dxbp-1 Downstream of XBP-1 in Caenorhabditis elegans [Q9XWF2]

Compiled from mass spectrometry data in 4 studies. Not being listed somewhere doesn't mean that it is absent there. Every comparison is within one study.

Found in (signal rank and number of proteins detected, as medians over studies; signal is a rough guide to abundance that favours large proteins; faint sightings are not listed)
young adult	#3700 of 5400 (1 study)
whole organism	#3700 of 5300 (1 study)

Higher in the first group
whole adult Caenorhabditis elegans worms fed E. coli HT115; tif-1A RNAi vs control RNAi at adult day 12: 11-fold (n=5)

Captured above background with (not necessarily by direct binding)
streptavidin bead pull-downs from gravid adult Caenorhabditis elegans lysate; unmodified C RNA bait vs beads only: quantified only in unmodified C (n=3)